Cricetulus griseus I79_024382 Phosphoserine aminotransferase [G3IKH9]

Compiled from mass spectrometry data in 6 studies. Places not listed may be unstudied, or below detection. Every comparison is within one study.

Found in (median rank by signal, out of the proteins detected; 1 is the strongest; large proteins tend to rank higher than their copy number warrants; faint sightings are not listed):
- CHO-K1 cells — no. 330 of 4400 (3 studies, 180 to 470)
- V79 cells — no. 270 of 2200 (1 study)
- CHO-K1GS cells — no. 1000 of 4700 (1 study)

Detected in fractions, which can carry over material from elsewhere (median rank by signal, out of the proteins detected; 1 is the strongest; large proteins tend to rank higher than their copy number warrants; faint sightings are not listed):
- CHO cells, culture medium — no. 73 of 1400 (1 study)
- CHO cells, subcellular fractions pooled — no. 590 of 4600 (1 study)